STXBP2 (Syntaxin binding protein 2), Chlorocebus sabaeus

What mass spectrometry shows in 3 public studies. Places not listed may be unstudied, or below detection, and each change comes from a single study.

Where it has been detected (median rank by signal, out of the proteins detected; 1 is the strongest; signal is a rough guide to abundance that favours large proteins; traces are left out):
COS-7 cells [#1300 of 7900 (1 study)]
Vero E6 cells (Chlorocebus sabaeus with Severe acute respiratory syndrome coronavirus 2) [#1900 of 5300 (2 studies, 1000 to 2800)]
Vero E6 cells [#2800 of 6100 (1 study)]